Title: Glutamate receptor ionotropic, delta-1 (GRID1) in Homo sapiens

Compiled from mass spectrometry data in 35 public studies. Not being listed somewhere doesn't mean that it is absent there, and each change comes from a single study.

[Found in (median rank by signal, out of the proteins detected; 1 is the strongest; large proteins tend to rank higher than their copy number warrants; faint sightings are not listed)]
hCMEC/D3 cells: #1200 of 3200 (1 study)
iPSC-derived cortical neurons: #1500 of 4600 (1 study)
prefrontal cortex: #2100 of 8500 (1 study)
CA1 region of hippocampus: #2000 of 5300 (1 study)
hippocampus: #2100 of 5300 (1 study)
cerebellum: #1700 of 3400 (2 studies, 1300 to 2000)
ovarian tumor: #3100 of 8900 (1 study)
heart left ventricle: #1800 of 2500 (1 study)
occipital artery: #2500 of 4200 (1 study)
temporal artery: #2500 of 4200 (1 study)
temporal cortex: #2900 of 4800 (2 studies, 2300 to 3500)
cortical organoids: #3300 of 6100 (1 study)
cerebral cortex: #3300 of 5600 (3 studies, 3100 to 3300)
brain: #3400 of 5500 (2 studies, 3000 to 3800)
BE(2)-C cells: #4100 of 7400 (1 study)
SK-N-BE(2) cells: #4400 of 7600 (1 study)
white matter: #4200 of 6900 (1 study)
D283 Med cells: #5100 of 9600 (1 study)
iPSC-derived dopaminergic neurons: #5300 of 8800 (1 study)
hippocampal graft (Homo sapiens with Mus musculus): #5000 of 7600 (1 study)
Mast97 cells: #6100 of 8700 (1 study)

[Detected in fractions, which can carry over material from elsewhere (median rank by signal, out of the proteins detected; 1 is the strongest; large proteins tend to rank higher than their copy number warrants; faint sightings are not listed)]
SK-N-BE(2)-C cells, plasma membrane: #1100 of 4900 (1 study)
neuroblastoma xenograft, plasma membrane: #1300 of 4500 (1 study)
cerebral cortex, synaptoneurosomes: #1500 of 5400 (1 study)

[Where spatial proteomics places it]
plasma membrane: iNeurons

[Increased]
10-week cortical organoids differentiated from human induced pluripotent stem cells vs human induced pluripotent stem cells (UCLiOO017-A-1 line) | cortical organoids (IDMA medium) vs undifferentiated iPSCs | quantified only in IDMA organoid (n=3)
10-week cortical organoids differentiated from human induced pluripotent stem cells vs human induced pluripotent stem cells (UCLiOO017-A-1 line) | cortical organoids (BrainPhys medium) vs undifferentiated iPSCs | quantified only in BrainPhys organoid (n=3)
human iPSC-derived cardiomyocytes | day 60 vs day 5 of maturation, wild type | quantified only in WT day 60 flat (n=3)
human iPSC-derived cardiomyocytes | day 60 vs day 5 of maturation, cTnC D65A mutant | quantified only in D65A day 60 flat (n=3)
human LUHMES cells differentiated towards neurons in culture | day 15 of differentiation vs day 0, wild type | 2.3× (n=3)
human ReNcell neural stem cells differentiated into neurons | day 3 vs day 0 of neuronal induction, 2D culture | 1.9× (n=2)
human ReNcell neural stem cells differentiated into neurons | day 8 vs day 0 of neuronal induction, 2D culture | 3.6× (n=2)
human ReNcell neural stem cells differentiated into neurons | day 18 vs day 0 of neuronal induction, 2D culture | 4.3× (n=2)
human ReNcell neural stem cells differentiated into neurons | day 8 vs day 0 of neuronal induction, 3D culture | 1.9× (n=2)
human ReNcell neural stem cells differentiated into neurons | day 18 vs day 0 of neuronal induction, 3D culture | 2× (n=2)

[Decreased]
human HEK293 wild-type cells | hypoxia (1% O2, 1 week) vs normoxia (21% O2) | quantified only in Normoxia (n=3)

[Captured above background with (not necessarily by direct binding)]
cell surface of human 293T cells | biotinylated glycoproteins vs non-biotinylated background, parental cells | 120× (n=4)
cell surface of human 293T cells | biotinylated glycoproteins vs non-biotinylated background, TECPR2 mutant cells | 170× (n=4)
streptavidin pull-downs from ER membrane fractions of human HEK293T cells treated with oleic acid | TurboID-TMEM120A vs TurboID-NES | 12× (n=3)
streptavidin pull-downs from patient-derived glioblastoma culture U3017MG | surface-biotinylated capture vs control capture, hypoxia | quantified only in Surface hypoxia (n=3)

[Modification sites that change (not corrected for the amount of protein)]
S882 phosphorylation (Q9ULK0): human ML-1 cells | 10% serum (10 min) vs untreated | 2.1× higher (n=4)